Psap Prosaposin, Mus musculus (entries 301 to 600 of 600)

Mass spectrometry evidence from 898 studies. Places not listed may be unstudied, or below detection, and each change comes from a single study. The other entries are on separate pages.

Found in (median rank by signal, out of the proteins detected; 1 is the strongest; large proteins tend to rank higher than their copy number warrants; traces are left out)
  cardiomyocytes	#2300 of 5800 (2 studies, 1400 to 3200)
  heart infarct border zone	#1600 of 2900 (1 study)
  peripheral nerve	#1700 of 2900 (1 study)
  mesangial cells	#1800 of 3500 (1 study)
  B cells	#2400 of 6000 (3 studies, 1100 to 2800)
  embryonic cerebral cortex	#2500 of 6200 (2 studies, 1400 to 3600)
  spleen B cells	#2500 of 5900 (2 studies, 2300 to 2700)
  calvarial osteoblasts	#2300 of 4800 (1 study)
  BMA3.1A7 cells	#2500 of 5500 (1 study)
  granulosa cells	#1900 of 3200 (1 study)
  blood myeloid cells	#2700 of 6000 (1 study)
  T cells	#2800 of 6100 (3 studies, 480 to 2900)
  Paneth cells	#2600 of 4600 (1 study)
  natural killer cells	#2600 of 4600 (1 study)
  MH22a cells	#3100 of 6300 (1 study)
  late 2-cell embryo	#2900 of 5200 (2 studies, 2800 to 2900)
  nucleus pulposus	#2600 of 4300 (1 study)
  gastruloids	#2800 of 5000 (1 study)
  B16-F10 cells	#3500 of 7400 (1 study)
  pancreatic cancer organoids	#3000 of 5100 (1 study)
  retinal progenitor cells	#3100 of 4700 (1 study)
  late 1-cell embryo	#3200 of 5200 (2 studies)
  Paneth cells (Mus musculus with Salmonella enterica)	#3000 of 4600 (1 study)
  MEF cells	#3300 of 5100 (1 study)
  Th17 cells	#3700 of 6000 (1 study)

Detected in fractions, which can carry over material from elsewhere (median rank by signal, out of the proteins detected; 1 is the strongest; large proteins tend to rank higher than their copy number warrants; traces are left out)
  gonadal white adipocytes, culture medium	#3 of 6900 (1 study)
  9091 pancreatic cancer cells, culture medium	#7 of 2700 (1 study)
  8661 pancreatic cancer cells, culture medium	#7 of 2600 (1 study)
  splenic dendritic cells, intracellular compartment	#6 of 1500 (1 study)
  brain endothelial cells, culture medium	#8 of 2000 (1 study)
  MC38 cells, culture medium	#14 of 1800 (1 study)
  Renca cells, extracellular vesicles	#11 of 840 (1 study)
  kidney, nuclear extract	#59 of 7200 (1 study)
  astrocytes, culture medium	#41 of 3400 (1 study)
  reprogrammed hepatocytes, culture medium	#31 of 1700 (1 study)
  SCLC cells, extracellular vesicles	#43 of 2300 (1 study)
  3T3-J2 fibroblasts, culture medium	#33 of 1100 (1 study)
  prostate organoids, culture medium	#19 of 310 (1 study)
  Melan-a cells, culture medium	#32 of 850 (1 study)
  MH-S cells, extracellular vesicles	#72 of 4300 (1 study)
  pancreatic cancer cells, culture medium	#62 of 2800 (1 study)
  Tm1 cells, culture medium	#37 of 940 (1 study)
  primary hepatocytes, culture medium	#68 of 2900 (1 study)
  RAW264.7 cells, extracellular vesicles	#44 of 930 (1 study)
  C2C12 myotubes, culture medium	#51 of 1200 (1 study)
  inferior colliculus, synaptosome-enriched P2 fraction	#100 of 4700 (1 study)
  dermal fibroblasts, culture medium	#38 of 510 (3 studies, 8 to 160)
  bone marrow neutrophils, neutrophil extracellular traps	#120 of 4600 (1 study)
  keratinocytes, culture medium	#34 of 330 (1 study)
  blood serum, HDL	#51 of 610 (1 study)
  kidney tubular epithelial cells, mitochondria	#81 of 1400 (1 study)
  GT1-7 cells, light organelle pellet	#130 of 3500 (1 study)
  embryonic fibroblasts, culture medium	#110 of 2300 (2 studies, 86 to 140)
  cortical neuron soma, soma	#210 of 5800 (1 study)
  GT1-7 cells, mitochondria	#160 of 3400 (1 study)
  brain, mitochondrial-derived vesicles	#49 of 330 (1 study)
  pancreatic stellate cells, culture medium	#48 of 260 (1 study)
  bone marrow, cytoplasm	#260 of 7300 (1 study)
  bone marrow-derived macrophages, phagosomes	#140 of 2100 (1 study)
  placenta, extracellular vesicles	#110 of 1200 (1 study)
  bone marrow neutrophils, neutrophil extracellular traps (Mus musculus with SFTS virus)	#220 of 4200 (1 study)
  cancer-associated fibroblasts, culture medium	#200 of 3400 (1 study)
  embryonic fibroblasts, cell surface	#83 of 570 (1 study)
  brain, myelin	#110 of 1000 (1 study)
  blood serum, LDL	#71 of 400 (1 study)
  splenic dendritic cells, plasma membrane	#130 of 1400 (1 study)
  spleen macrophages, culture medium	#63 of 280 (1 study)
  lung, nuclear extract	#350 of 7400 (1 study)
  bone marrow-derived macrophages, extracellular vesicles	#120 of 830 (1 study)
  hippocampus, synaptic membranes	#240 of 2900 (1 study)
  prostate dorsolateral lobe, extracellular matrix	#150 of 1200 (1 study)
  bone marrow, membranes	#410 of 8500 (1 study)
  brain endothelial cells, extracellular vesicles	#320 of 4900 (1 study)
  blood serum, glycoprotein enrichment	#110 of 600 (1 study)
  hepatic stellate cells, cytosol	#260 of 3100 (1 study)
  brain, mitochondria	#250 of 2700 (2 studies, 180 to 320)
  cortical neurons, axons	#160 of 1100 (1 study)
  striatum, synaptic membranes	#240 of 2400 (1 study)
  hepatic stellate cells, membranes	#310 of 3900 (1 study)
  heart, mitochondria	#210 of 1700 (3 studies, 140 to 320)
  liver, mitochondria	#230 of 1900 (6 studies, 140 to 320)
  blood serum, depleted of abundant proteins	#140 of 760 (4 studies, 38 to 210)
  B16-F1R2 cells, extracellular vesicles	#210 of 1500 (1 study)
  prefrontal cortex, synaptic membranes	#300 of 3100 (1 study)
  cerebellar neurons, axons	#190 of 1100 (1 study)
  small intestinal epithelial cells, membranes	#460 of 6400 (1 study)
  bone marrow-derived dendritic cells, phagosomes	#280 of 2300 (1 study)
  RAW264.7 cells, culture medium	#150 of 680 (1 study)
  kidney, mitochondria	#240 of 1600 (1 study)
  MIN6 cells, culture medium	#200 of 1100 (1 study)
  liver, nuclear extract	#490 of 6500 (1 study)
  bone marrow c-Kit+ cells, culture medium	#200 of 1000 (1 study)
  heart, membranes	#380 of 3800 (2 studies, 280 to 470)
  cerebellum, synaptic membranes	#340 of 3000 (1 study)
  B16-F1 cells, extracellular vesicles	#240 of 1500 (1 study)
  brain, synaptoneurosomes	#410 of 4300 (1 study)
  B16-F10 cells, extracellular vesicles	#260 of 1400 (2 studies, 230 to 290)
  triceps brachii muscle, soluble fraction	#180 of 720 (1 study)
  striatum, crude synaptosomes	#200 of 830 (1 study)
  cortical neurons, membranes	#310 of 1900 (1 study)
  brain, extracellular vesicles	#380 of 2900 (2 studies, 330 to 440)
  brown adipose tissue, mitochondria	#260 of 1300 (4 studies, 220 to 960)
  lung, extracellular vesicles	#370 of 2600 (1 study)
  small intestinal epithelial cells, cytosol	#510 of 4900 (1 study)
  hippocampus, soluble fraction	#290 of 1500 (1 study)
  J774 macrophages, light membranes	#430 of 3100 (1 study)
  mesothelial cells, membranes	#610 of 6000 (1 study)
  Melan-A cells, extracellular vesicles	#240 of 830 (1 study)
  Engelbreth-Holm-Swarm sarcoma, extracellular matrix	#340 of 1600 (1 study)
  C2C12 cells, cytoplasm	#700 of 6900 (1 study)
  cortical cultures, culture medium	#460 of 2500 (1 study)
  bone marrow-derived macrophages, culture medium	#320 of 1200 (1 study)
  brain, nucleus	#530 of 3100 (1 study)
  hippocampus, synaptosomes	#630 of 4000 (4 studies, 340 to 1300)
  cortical neuron neurites, neurites	#740 of 4500 (1 study)
  liver, membranes	#640 of 3500 (1 study)
  primary hepatocytes, insoluble fraction	#510 of 2200 (1 study)
  liver, cytoplasm	#950 of 6600 (1 study)
  adipocytes, extracellular vesicles	#490 of 1800 (1 study)
  dermal microvascular endothelial cells, extracellular vesicles	#680 of 3300 (1 study)
  brain, synaptic vesicles	#660 of 3100 (1 study)
  iKras PDAC cells, RNA-bound proteins (OOPS interface)	#650 of 2600 (1 study)
  cerebral cortex, synaptosomes	#1200 of 8100 (1 study)
  liver, extracellular matrix	#710 of 2800 (1 study)
  iKras PDAC cells, OOPS organic phase	#720 of 2600 (1 study)
  primary myoblasts, cytoplasm	#880 of 3800 (1 study)
  brain, membranes	#950 of 3900 (1 study)
  embryonic stem cells, cytosol	#900 of 3300 (1 study)
  spinal cord, insoluble fraction	#990 of 3800 (1 study)
  brain microvessels, microvascular fragments	#1600 of 9100 (1 study)
  E0771 LM2 cells, plasma membrane	#950 of 3300 (1 study)
  embryonic fibroblasts, membranes	#1000 of 3700 (1 study)
  cerebral cortex, cytosol	#1900 of 8200 (1 study)
  hippocampus, cytosol	#2000 of 7800 (1 study)
  cerebral cortex, synaptoneurosomes	#2200 of 8600 (1 study)

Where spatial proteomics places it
  lysosome	kidney, liver, tibialis anterior muscle, E14TG2a cells

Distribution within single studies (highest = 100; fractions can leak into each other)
  blastocyst 100, morula 9, metaphase II oocytes 3
  mesangial cells 100, podocytes 40
  spleen 100, kidney 63, cerebellum 57, liver 54, down to lung 41
  lung 100, spleen 44, thymus 19, kidney 16
  blastocyst 100, morula 31, MII oocytes 25, 8-cell embryo 25, down to late 1-cell embryo 14
  skeletal muscle 100, kidney 62, subcutaneous white adipose tissue 61, bone marrow 60, down to small intestine 17
  dorsal root ganglion 100, paw skin 44, dorsal spinal cord 40, sciatic nerve 24
  fractions of 4T1 cells: motile vesicles 100, 2800 g pellet 25, blebbisomes 12, large extracellular vesicles 8, down to small extracellular vesicles 5

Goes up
  adipocyte-derived extracellular vesicles from epididymal white adipose tissue of male C57BL/6J mice, isolated by ultracentrifugation; obese vs lean mice, ultracentrifugation-isolated AdEVs: 2.5-fold (n=4)
  adipocyte-derived extracellular vesicles from epididymal white adipose tissue of male C57BL/6J mice, isolated by size-exclusion chromatography; obese vs lean mice, SEC-isolated AdEVs: 2.1-fold (n=4)
  aorta arch of adult male Ldlr-/- mice; high-fat diet vs normal chow diet: 6.7-fold (n=5)
  aorta of Ldlr-deficient mice; high-fat diet vs regular chow diet, 3 months: 5.9-fold (n=4)
  aorta of Ldlr-deficient mice; high-fat diet vs regular chow diet, 6 months: 8.5-fold (n=4)
  primary B cells from mouse lymph nodes; activated vs naive: 6.8-fold (n=3)
  B cells purified from lymph nodes of adult C57BL/6 mice; anti-CD40 (40 h) vs naive: 2.1-fold (n=3)
  B cells purified from lymph nodes of adult C57BL/6 mice; anti-IgM (40 h) vs naive: 2-fold (n=3)
  mouse Ba/F3 cells expressing FLT3-ITD with the insertion in the juxtamembrane domain; quizartinib (24 h) vs untreated: 1.6-fold (n=4)
  blastocysts from C57BL/6J female x PWK/PhJ male mice, cultured in vitro from 8-cell embryos vs full-grown oocytes of C57BL/6J female mice; blastocyst vs full-grown oocyte: 14-fold (n=2)
  blood plasma of C57BL/6 (Black) mice; 5 days after Trypanosoma brucei brucei infection vs before infection, in control Black mice: 5.7-fold (n=4)
  blood plasma of haptoglobin-knockout mice; 5 days after Trypanosoma brucei brucei infection vs before infection, in haptoglobin-knockout mice: 6-fold (n=4)
  blood plasma of C57BL/6 (Black) mice; 12 days after Trypanosoma brucei brucei infection vs before infection, in control Black mice: 2.5-fold (n=3)
  blood plasma of haptoglobin-knockout mice; 12 days after Trypanosoma brucei brucei infection vs before infection, in haptoglobin-knockout mice: 2.3-fold (n=3)
  FACS-sorted blood progenitor cells from mice; GATA-2 -77 enhancer mutant vs wild type: 1.8-fold (n=3)
  cytoplasmic fraction of bone marrow cells from INR leukemic mice co-cultured with bone marrow endothelial cells; Compound 27 Elovl1 inhibitor (5 days) vs vehicle: 2-fold (n=3)
  laser-microdissected brain tissue regions of mice; amyloid plaques of APPPS1-21 mice vs regions of non-transgenic littermates: 5.9-fold (n=6)
  bronchoalveolar lavage fluid of mice; LPS (48 h) vs unchallenged, wild type mice: 2-fold
  brown adipose tissue of adult male C57BL/6J mice; diet-induced obesity (high-fat diet) vs normal chow control: 1.6-fold (n=6)
  brown adipose tissue of mice; Emc3 knockout vs floxed control: 2.7-fold (n=3)
  C2C12 mouse myoblast cells; Zbed6 knockout vs wild type: 2.3-fold
  conditioned serum-free medium of differentiated C2C12 myotubes; insulin (10 nM, 6 h) vs untreated: 2.5-fold (n=5)
  C2C12 mouse myotubes; sorafenib vs DMSO: 2.2-fold (n=3)
  cerebrospinal fluid of mice; 18 months vs 3 months of age, A30P transgenic: 1.5-fold (n=6)
  cerebrospinal fluid of 3-month-old C57BL/6J mice; pexidartinib (PLX3397) microglia depletion vs untreated control: 1.6-fold (n=9)
  colon of adult C57BL/6 mice; DSS-induced colitis vs healthy control: 2.7-fold (n=2)
  corpus callosum of mice; lysolecithin lesion at 7 dpi vs no injection: 1.9-fold (n=4)
  corpus callosum of mice; lysolecithin lesion at 14 dpi vs no injection: 1.7-fold (n=5)
  cultured mouse cells with mutant ZNG1 vs cultured mouse cells with wild-type ZNG1; ZNG1 mutant vs wild type, both with Beng50: 1.5-fold (n=4)
  distal colon of mice; treated vs untreated: 2.1-fold (n=8)
  mouse embryonic fibroblasts and early iPSC colonies during reprogramming with Yamanaka factors; CYLD-deficient vs wild-type, day 3 of reprogramming: 2.5-fold (n=3)
  mouse embryonic fibroblasts and early iPSC colonies during reprogramming with Yamanaka factors; CYLD-deficient vs wild-type, day 4 of reprogramming: 1.8-fold (n=3)
  TRF2ts Trf2-/-;p53-/- mouse embryonic fibroblasts; LB100 vs control shRNA without drug, both after 3 h telomere uncapping at 37 °C: 1.7-fold (n=3)
  conditioned Opti-MEM medium (secretome) of doxycycline-induced Cas9 mouse embryonic fibroblasts; Dmxl1 and Dmxl2 double knockout vs control sgRNA: 3.1-fold (n=5)
  mouse E14 embryonic stem cells; mTOR inhibitor (24 h) vs untreated: 1.6-fold (n=3)
  mouse E14 embryonic stem cells; mTOR inhibitor (48 h) vs untreated: 1.7-fold (n=3)
  epididymal visceral white adipose tissue of mice; 8 weeks high-fat diet vs 8 weeks regular chow: 8.9-fold (n=5)
  epididymal visceral white adipose tissue of mice; 4 weeks high-fat diet then 4 weeks chow vs 8 weeks regular chow: 11-fold (n=5)
  mouse EPP2 pancreatic cancer cells with doxycycline-induced Cas9; 50 nM rapamycin (40 h) vs DMSO in Elp3 knockout cells: 2-fold (n=5)
  mouse embryonic stem cell-derived gastruloids; 72 h vs 0 h: 1.5-fold (n=3)
  heart tissue of mice; heterozygous Chchd10 mutant knock-in vs wild type: 1.3-fold (n=4)
  mouse Hepa1-6 hepatoma cells; 6-AN/Cys@ZIF-8 (24 h) vs untreated: 1.9-fold (n=4)
  neutrophils differentiated from mouse Hoxb8 cells for 4 days vs mouse Hoxb8 cell-derived progenitors, before differentiation; day 4 neutrophils vs day 0 progenitors, control cells: 3.6-fold (n=3)
  inguinal white adipose tissue of adult male C57BL/6J mice; high-fat diet-induced obesity vs chow-fed control: 1.7-fold (n=5)
  kidney of adult mice; unilateral ureteral obstruction vs sham operation: 4-fold (n=5)
  kidney of mice with hepatocyte-specific Uox deletion and control mice; liver-specific Uox knockout vs control: 1.5-fold (n=6)
  Slc33a1 knockout KPK mouse lung cancer cells; Slc33a1 knockout with empty vector vs Slc33a1 cDNA add-back: 1.4-fold (n=3)
  leukemia stem cell-enriched GFP+Kit+ bone marrow cells from mice transplanted with LSK cells transduced with an oncogene; AML1-ETO-driven vs MLL-AF9-driven leukemia: 9.8-fold (n=4)
  liver of mice; CDAHFD vs regular chow: 2.2-fold (n=6)
  liver of 1-year-old mice; Fbxl4 knockout vs wild type: 1.9-fold (n=3)
  liver of male C57BL/6 mice; CCl4 vs olive oil control: 1.4-fold (n=3)
  liver of LAP-tTA/tetO-MYC mice; MYC-driven hepatocellular carcinoma (MYC on) vs normal liver (MYC off): 9.4-fold (n=9)
  liver of adult C57BL/6 mice; NRF1 knockout vs control: 1.9-fold (n=12)
  liver of adult male C57BL/6J mice; high-fat diet alternating with ketogenic diet vs high-fat diet alone: 1.6-fold (n=2)
  liver of mice; advanced NASH (fibrotic) vs normal: 1.6-fold (n=8)
  liver of adult male mice; fast food-mimicking diet vs low-fat diet, both at 22 °C for 24 weeks: 1.8-fold (n=6)
  lungs of adult mice with doxycycline-inducible Nedd4-2 deletion in lung epithelial cells and littermate controls; Nedd4-2 conditional knockout vs control, both on vehicle food: 2-fold (n=8)
  lung tissue of mice; bleomycin-induced fibrosis at day 28 vs healthy day 0: 1.9-fold (n=4)
  lung tissue of mice; bleomycin vs saline, in Vcan heterozygous mice: 1.6-fold (n=3)
  lung of adult C57BL/6J mice; bleomycin (21 days) vs PBS, in wild type: 1.7-fold (n=3)
  extracellular vesicles from mouse macrophage cultures; Ba-EVs (periodontitis model) vs control EVs: 1.5-fold (n=3)
  mouse mammary tumour cells with a conditional p38a (Mapk14) allele, SILAC-labelled cultures; p38a deletion (4-hydroxytamoxifen) vs ethanol vehicle: 1.6-fold (n=7)
  matrix vesicles isolated from extracellular matrix of MC3T3-E1 mouse osteoblast cultures; day 21 vs day 7 of osteogenic differentiation: 1.7-fold (n=3)
  mouse embryonic fibroblast (MEF) cells; osmotic stress (sucrose 450 mosm/L, 24 h) vs control medium, both mock transfected: 14-fold (n=5)
  mouse embryonic fibroblast (MEF) cells; osmotic stress (sucrose 450 mosm/L, 24 h) vs control medium, both Bpgm knockdown: 11-fold (n=5)
  acutely isolated (CD11b MACS) microglia from mice; Cln3Δex7/8 homozygous vs control, at 3 months of age: 2.6-fold (n=5)
  acutely isolated (CD11b MACS) microglia from mice; Cln3Δex7/8 homozygous vs control, at 12 months of age: 3.9-fold (n=4)
  oocyte-like cells (mini-oocytes) induced in culture from mouse embryonic stem cells vs fully grown oocytes collected from ovaries of mice; 4F mini-oocytes (day 21) vs in vivo fully grown oocytes: 2-fold (n=3)
  oocyte-like cells (mini-oocytes) induced in culture from mouse embryonic stem cells vs fully grown oocytes collected from ovaries of mice; 8F mini-oocytes (day 21) vs in vivo fully grown oocytes: 1.8-fold (n=3)
  mouse oocytes and pre-implantation embryos, zona pellucida removed; morula vs 8-cell embryo: quantified only in Morula (n=2)
  oocytes isolated from mouse ovaries; postnatal day 5 vs day 2: 2.3-fold (n=6)
  pancreas of mice; cerulein-induced acute pancreatitis vs sham: 1.6-fold (n=6)
  proximal colon of mice; treated vs untreated: 1.7-fold (n=8)
  phagosomes isolated from RAW264.7 mouse macrophages; IFN-γ activation vs resting: 2.5-fold (n=3)
  microvesicles isolated from culture medium of mouse RAW 264.7 macrophages; Mycobacterium abscessus infection vs uninfected: 1.6-fold (n=3)
  retinas of young adult C57BL/6J mice raised in the dark until P28 then in cyclic light; rd10 retinal degeneration vs wild type: 1.8-fold (n=6)
  right ventricle of mice; Pkp2 conditional knockout vs control: 1.7-fold (n=5)
  spleen of C57BL/6J mice; 4 weeks vs 1 week of age: 1.8-fold (n=10)
  splenic B cells from adult C57BL/6J mice; fluvastatin pre-treatment vs none, both LPS + IL-4 in cholesterol-free medium: 2.9-fold (n=4)
  testis of 11-month-old male mice; human aromatase overexpression (AROM+) vs wild type: 7.5-fold (n=3)
  testis of six-week-old male C57 mice; NHWD870 (4 mg/kg, 3 weeks) vs untreated: 1.4-fold (n=3)
  urine of mice; 4 weeks of hormone pellet vs before treatment: 1.8-fold (n=8)
  urine of mice; 8 weeks of hormone pellet vs before treatment: 2.1-fold (n=8)
  ventricular septum of male C57BL/6J mice; old (20 months) vs young (3 months): 1.8-fold (n=5)

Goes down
  conditioned medium of lethally irradiated mouse 3T3-J2 fibroblast feeder cells; low-quality vs standard-quality feeder layer, medium at 6 h: 1.8-fold (n=3)
  secreted proteins in concentrated culture supernatant of mouse 9091 pancreatic cancer cells; trametinib plus nintedanib (3 days) vs untreated: 2.8-fold (n=3)
  secreted proteins in concentrated culture supernatant of mouse 9091 pancreatic cancer cells; trametinib plus nintedanib (7 days) vs untreated: 2.6-fold (n=3)
  amniotic fluid of mouse fetuses; day 15 vs day 13: 2-fold (n=3)
  single pre-implantation mouse embryos; mTOR inhibitor (5 days) vs normal E4.5: 2.2-fold (n=4)
  DTT/ACN-treated serum of adult male DBA/2 mice; malaria-associated ARDS at 7 days post-infection vs uninfected control: 3-fold (n=4)
  bone marrow-derived macrophages of C57BL/6 mice differentiated in culture with CSF1; LPS vs untreated: 1.6-fold (n=3)
  bone marrow-derived macrophages differentiated in vitro with M-CSF from C57BL/6J mice; LPS (10 ng/ml, 24 h) vs untreated: 2-fold (n=4)
  small extracellular vesicles from mouse brain endothelial cells; 1 µM angiotensin II vs control: 1.7-fold (n=3)
  primary CD4+ T cells from mice transduced with an empty vector; CD3/CD28 activation for 24 h vs non-stimulated, empty vector: 1.6-fold (n=4)
  cytotoxic CD8+ T cells (CTL) generated in culture from P14 TCR-transgenic mouse lymphocytes; TCR restimulation (4 h) vs unstimulated: 4-fold (n=3)
  mouse embryonic fibroblasts and early iPSC colonies during reprogramming with Yamanaka factors; day 3 vs day 0 of reprogramming, wild-type: 1.9-fold (n=3)
  cultured early preimplantation embryos of mice; untreated culture for 12 h vs 0 h: 2.1-fold (n=2)
  mouse embryonic stem cells (E14TG2a) differentiated towards epiblast-like cells; 24 h of epiblast-like cell induction vs untreated: 3.2-fold (n=4)
  mouse embryonic stem cells (E14TG2a) differentiated towards epiblast-like cells; 48 h of epiblast-like cell induction vs untreated: 3.3-fold (n=4)
  mouse embryonic stem cells (E14TG2a) differentiated towards epiblast-like cells; 72 h of epiblast-like cell induction vs untreated: 3.5-fold (n=4)
  mouse E14Tg2a embryonic stem cells; serum/LIF steady state vs 2iL ground state: 1.9-fold (n=3)
  mouse E14Tg2a embryonic stem cells; 2iL to serum/LIF for 1 day vs 2iL: 1.6-fold (n=3)
  mouse E14Tg2a embryonic stem cells; 2iL to serum/LIF for 3 days vs 2iL: 2.2-fold (n=3)
  mouse CCE embryonic stem cells; wild-type LSD1 rescue vs Lsd1 knockout: 1.5-fold (n=4)
  mouse CCE embryonic stem cells; catalytic-mutant LSD1 (A540E/K662A) rescue vs Lsd1 knockout: 1.5-fold (n=4)
  epiblast-like cells differentiated for 48 h from mouse J1 embryonic stem cells vs naive mouse J1 embryonic stem cells cultured in 2i/LIF; epiblast-like cells (48 h differentiation) vs naive embryonic stem cells, both wild type: 2.2-fold (n=3)
  mouse embryonic stem cell-derived gastruloids; 96 h vs 0 h: 1.5-fold (n=3)
  mouse embryonic stem cell-derived gastruloids; 120 h vs 0 h: 1.7-fold (n=3)
  Percoll-purified mitochondria from hearts of mice; Lrpprc knockout vs control: 1.9-fold (n=3)
  RNA-crosslinked protein interface fraction (OOPS) of mouse iKras pancreatic ductal adenocarcinoma cells; Kras G12D induction (doxycycline 24 h) vs uninduced: 1.8-fold (n=6)
  organic phase (non-RNA-bound) protein fraction (OOPS) of mouse iKras pancreatic ductal adenocarcinoma cells; Kras G12D induction (doxycycline 24 h) vs uninduced: 1.6-fold (n=8)
  extracellular vesicles from J774 mouse macrophage cultures; Coxiella burnetii infection vs uninfected: 1.6-fold
  kidney of male mice; ischemia-reperfusion injury vs sham, both on methionine-deprived diet: 2.7-fold (n=3)
  mouse oocytes and preimplantation embryos; late 1-cell embryo vs MII oocyte: 1.8-fold (n=3)
  whole lenses of postnatal day 30 C57BL/6J mice vs whole lenses of postnatal day 1 C57BL/6J mice; postnatal day 30 vs postnatal day 1, wild type: 1.5-fold (n=3)
  mitochondria isolated from liver of adult C3H/HeJ mice; DEN-induced tumor vs saline-treated liver: 1.9-fold (n=8)
  liver of C57BL/6J mice; 4 weeks vs 1 week of age: 1.9-fold (n=10)
  lungs of adult mice with doxycycline-inducible Nedd4-2 deletion in lung epithelial cells and littermate controls; pirfenidone vs vehicle in Nedd4-2 conditional knockout mice: 2-fold (n=8)
  quiescent primary lung fibroblasts from mice, grown to confluence in culture; 32 °C vs 37 °C, both in 350 mOsm/l medium: 1.7-fold (n=2)
  mixed forebrain cultures from mouse; bafilomycin A1 added to SBI-0206569 and SAR405 vs SBI-0206569 and SAR405 alone: 1.5-fold (n=5)
  MutuDC dendritic cell line from mouse; CpG vs mock: 1.9-fold (n=3)
  naive CD4+ T cells purified from spleens of mice; 24 h activation with anti-CD3/CD28 vs resting, young mice: 1.5-fold (n=3)
  pancreatic islets of female mice; beta-cell Vps41 knockout vs floxed control: 1.8-fold (n=3)
  primary hepatocytes isolated from liver of adult male C57BL/6NTac mice and 2D-cultured vs liver of adult male C57BL/6NTac mice; 24 h 2D culture of primary hepatocytes vs whole liver: 1.8-fold (n=8)
  sorted male germ cells from mouse testis; early diplotene vs late pachytene spermatocytes: 1.6-fold (n=3)

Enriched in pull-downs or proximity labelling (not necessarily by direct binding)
  anti-FLAG pull-downs from Atg7 knockout mouse embryonic fibroblasts; ATG7(1) pull-down vs empty vector pull-down: 2.2-fold (n=3)
  anti-FLAG pull-downs from Atg7 knockout mouse embryonic fibroblasts; ATG7(2) pull-down vs empty vector pull-down: 2.1-fold (n=3)
  lysosomal immunoprecipitates from doxycycline-inducible Cas9 mouse embryonic fibroblasts expressing TMEM192 tags; TMEM192-3xHA Lyso-IP vs TMEM192-2xFlag control IP: 3-fold (n=4)
  lysosome immunoprecipitates from liver of adult mice; LysoTag (L+) lysosome IP vs control (L-) IP: 130-fold (n=3)
  streptavidin pull-downs from mouse MuTuDC dendritic cells expressing TurboID-IRAP; biotin added vs no biotin, after yeast cell uptake: quantified only in with biotin (n=4)
  anti-HA lysosome immunoprecipitates from mouse Neuro-2a neuroblastoma cells; TMEM192-3xHA anti-HA LysoIP vs untagged background, cells without human APOE: 22-fold (n=3)
  anti-HA lysosome immunoprecipitates from mouse Neuro-2a neuroblastoma cells; TMEM192-3xHA anti-HA LysoIP vs untagged background, cells expressing human APOE3: 28-fold (n=3)
  anti-HA lysosome immunoprecipitates from mouse Neuro-2a neuroblastoma cells; TMEM192-3xHA anti-HA LysoIP vs untagged background, cells expressing human APOE4: 34-fold (n=3)

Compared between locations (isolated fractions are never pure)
  extracellular vesicles from mouse 4T1 breast cancer cells; MoVes vs small EVs: 23-fold higher (n=3)
  extracellular vesicles from mouse 4T1 breast cancer cells; MoVes vs large EVs: 9.9-fold higher (n=3)
  laser-microdissected brain tissue regions of mice; amyloid plaques vs adjacent tissue, in APPPS1-21 mice: 3.8-fold higher (n=6)
  Mus musculus brain; MDVs vs parental mitochondria, PINK1 wild-type: 3.1-fold higher (n=3)
  Mus musculus brain; pericentric heterochromatin vs whole nuclei, brain: 170-fold lower (n=3)
  Mus musculus; isolated brain endothelial cells vs full brain tissue: 2.1-fold higher (n=4)
  Mus musculus; cerebellum vs frontal cortex: 3.6-fold lower (n=8)
  Mus musculus; GFP-positive interneurons vs GFP-negative cells, both sham: 2-fold lower (n=6)
  Mus musculus; dentate gyrus granule cells vs CA pyramidal cells: 1.5-fold lower (n=2)
  Mus musculus; dorsal spinal cord vs dorsal root ganglia: 2.4-fold lower (n=6)
  FACS-sorted cells from mouse embryonic stem cell-derived gastruloids; RFP-positive vs reporter-negative cells: 2-fold higher (n=3)
  Mus musculus; kidney vs brain: 1.4-fold higher (n=2)
  Mus musculus nuclear extract; kidney vs liver, ZT4: 7.4-fold higher (n=3)
  Mus musculus nuclear extract; kidney vs liver, ZT7: 7.4-fold higher (n=3)
  heart tissue of mice; left atrium vs left ventricle: 1.6-fold lower (n=3)
  hepatocytes sorted by CD73 and E-cadherin from mouse liver; lobule layer 8 vs lobule layer 1: 1.8-fold lower (n=5)
  Mus musculus; liver vs brain: 1.5-fold higher (n=2)
  Mus musculus liver; pericentric heterochromatin vs whole nuclei, liver: quantified only in liver nuclei (n=3)
  Mus musculus; lung vs kidney: 5.4-fold higher (n=3)
  Mus musculus; mesangial cells vs endothelial cells: 3-fold higher (n=5)
  Mus musculus; pDC vs cDC2: 4-fold higher (n=4)
  Mus musculus T-cell blasts; exosomes vs parental cell lysate: quantified only in CD8 T cells (n=3)
  Mus musculus; thymus vs spleen: 2.6-fold lower (n=3)